## BT_3850 – Uncharacterized protein in Bacteroides thetaiotaomicron

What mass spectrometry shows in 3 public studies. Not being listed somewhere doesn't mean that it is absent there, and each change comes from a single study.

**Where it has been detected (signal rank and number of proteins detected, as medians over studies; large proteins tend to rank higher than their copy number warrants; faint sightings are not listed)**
• cultured cells [no. 980 of 1900 (2 studies, 710 to 1200)]
• cultured cells (Bacteroides thetaiotaomicron with Agathobacter rectalis) [no. 1400 of 2000 (1 study)]

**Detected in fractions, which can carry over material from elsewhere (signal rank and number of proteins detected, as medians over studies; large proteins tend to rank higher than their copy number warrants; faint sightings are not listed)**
• cultured cells, membranes [no. 410 of 3200 (1 study)]